## Mitochondrial carrier protein (RHTO_02167) in Rhodotorula toruloides

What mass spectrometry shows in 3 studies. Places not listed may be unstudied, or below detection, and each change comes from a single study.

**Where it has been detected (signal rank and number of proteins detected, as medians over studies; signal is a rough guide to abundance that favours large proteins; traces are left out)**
cultured cells  rank 800 of 2800 (3 studies, 800 to 1100)

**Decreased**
120 h stationary phase vs 48 h exponential phase — Rhodotorula toruloides cells grown on xylose in batch bioreactors — 2-fold (n=3)
168 h late stationary phase vs 48 h exponential phase — Rhodotorula toruloides cells grown on xylose in batch bioreactors — 2.2-fold (n=3)